## Bos taurus KLC4 – Kinesin light chain 4 [Q2HJJ0]

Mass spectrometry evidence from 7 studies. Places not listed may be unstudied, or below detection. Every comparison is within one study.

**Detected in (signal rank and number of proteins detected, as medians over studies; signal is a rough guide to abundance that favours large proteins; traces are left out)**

• kidney: rank 1200 of 5200 (1 study)
• arcuate nucleus: rank 1100 of 4300 (1 study)
• anterior pituitary: rank 2100 of 3800 (1 study)
• testis: rank 2400 of 4400 (1 study)
• granulosa cells: rank 2700 of 4100 (1 study)

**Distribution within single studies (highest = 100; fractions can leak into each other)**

• oviduct decellularized extracellular matrix 100, endometrium decellularized extracellular matrix 79, ovarian cortex decellularized extracellular matrix 68, ovarian medulla decellularized extracellular matrix 46

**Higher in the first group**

• primary bovine myoblast lines derived from skeletal muscle and expanded in culture | conventional differentiation medium vs undifferentiated myoblasts in myoblast medium | 1.7-fold (n=2)